# uvrC, UvrABC system protein C in Proteus mirabilis [B4EXV4]

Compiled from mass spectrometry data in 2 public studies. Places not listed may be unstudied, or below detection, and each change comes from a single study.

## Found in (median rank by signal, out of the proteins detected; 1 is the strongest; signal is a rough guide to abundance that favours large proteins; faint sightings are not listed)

• cultured cells [no. 920 of 1700 (1 study)]
• biofilm (Proteus mirabilis with Escherichia coli) [no. 2400 of 5300 (1 study)]
• biofilm (Proteus mirabilis with Enterococcus faecalis) [no. 2400 of 5000 (1 study)]
• biofilm (Proteus mirabilis with Escherichia coli with Enterococcus faecalis) [no. 2600 of 5700 (1 study)]